## Mus musculus Igkv3-7 (Immunoglobulin kappa variable 3-7) [A0A075B5N9]

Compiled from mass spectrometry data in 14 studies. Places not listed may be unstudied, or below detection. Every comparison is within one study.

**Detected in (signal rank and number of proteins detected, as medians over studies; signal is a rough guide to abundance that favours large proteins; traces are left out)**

- peritoneal fluid — no. 68 of 160 (1 study)
- bloodstream-form parasites (Trypanosoma brucei brucei with Mus musculus) — no. 1100 of 5300 (1 study)
- stomach — no. 2900 of 7700 (1 study)
- skeletal muscle — no. 2700 of 5600 (2 studies, 2000 to 3400)
- intestine — no. 3500 of 7800 (2 studies, 2200 to 4800)
- midbrain — no. 2900 of 5100 (1 study)
- liver — no. 3900 of 6600 (3 studies, 2500 to 6000)
- intestinal epithelial cells — no. 4700 of 7300 (1 study)
- kidney glomerulus — no. 5100 of 8800 (1 study)

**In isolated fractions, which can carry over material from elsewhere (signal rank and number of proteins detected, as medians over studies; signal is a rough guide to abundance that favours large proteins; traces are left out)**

- blood serum, depleted of abundant proteins — no. 150 of 570 (1 study)
- Engelbreth-Holm-Swarm sarcoma, extracellular matrix — no. 290 of 1600 (1 study)

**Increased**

- blood plasma of haptoglobin-knockout mice | 12 days after Trypanosoma brucei brucei infection vs before infection, in haptoglobin-knockout mice | 8.6× (n=3)
- carotid artery and aortic vessel segments of ApoE-/- C57BL/6J mice on a high-fat diet after tandem stenosis surgery | unstable plaque vs healthy plaque-free artery | 2.4× (n=8)
- kidney of adult mice | unilateral ureteral obstruction vs sham operation | 3× (n=5)
- spleen of C57BL/6J mice | 4 weeks vs 1 week of age | 2.7× (n=10)

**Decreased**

- primary B cells from mouse lymph nodes | activated vs naive | quantified only in Naive (n=3)
- B cells purified from lymph nodes of adult C57BL/6 mice | anti-IgM (40 h) vs naive | 2× (n=3)
- B cells purified from lymph nodes of adult C57BL/6 mice | anti-IgM + anti-CD40 (40 h) vs naive | 2× (n=3)
- B cells purified from lymph nodes of adult C57BL/6 mice | anti-IgM + anti-CD40 + IL-4 (40 h) vs naive | 2.6× (n=3)
- B cells purified from lymph nodes of adult C57BL/6 mice | anti-IgM + IL-4 (40 h) vs naive | 2.3× (n=3)